Title: Pseudomonas aeruginosa Exonuc_VII_L domain-containing protein (PA14_55080)

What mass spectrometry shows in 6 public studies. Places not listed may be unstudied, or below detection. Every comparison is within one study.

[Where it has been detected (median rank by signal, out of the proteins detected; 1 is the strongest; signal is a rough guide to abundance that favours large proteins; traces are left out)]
- cultured cells: no. 930 of 2700 (5 studies, 660 to 1600)

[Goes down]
- Pseudomonas aeruginosa UCBPP-PA14 cells in MOPS minimal medium; 24 h carbon starvation (after nitrogen starvation) vs 48 h nitrogen starvation: 2.5× (n=4)
- Pseudomonas aeruginosa UCBPP-PA14 cells in MOPS minimal medium; nutrient-replete growth vs 48 h nitrogen starvation: 2.7× (n=4)
- Pseudomonas aeruginosa PA14 liquid cultures; 3 h vs 1 h of growth: 2.1× (n=4)